**nat10 (RNA cytidine acetyltransferase) in Schizosaccharomyces pombe [P87115]**

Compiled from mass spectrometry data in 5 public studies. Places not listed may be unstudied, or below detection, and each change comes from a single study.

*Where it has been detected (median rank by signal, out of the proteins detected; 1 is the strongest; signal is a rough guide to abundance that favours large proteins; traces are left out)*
cultured cells; no. 540 of 2400 (3 studies, 400 to 720)

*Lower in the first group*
phosphate-free medium for 4 h vs before starvation, in Schizosaccharomyces pombe whole-cell lysates: 1.5x
phosphate-free medium for 8 h vs before starvation, in Schizosaccharomyces pombe whole-cell lysates: 1.8x
phosphate-free medium for 12 h vs before starvation, in Schizosaccharomyces pombe whole-cell lysates: 1.8x
phosphate-free medium for 24 h vs before starvation, in Schizosaccharomyces pombe whole-cell lysates: 1.9x

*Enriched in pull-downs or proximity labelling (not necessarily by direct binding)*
Hap2-GFP pull-down vs untagged control, in anti-GFP pull-downs from fission yeast cells: 24x (n=3)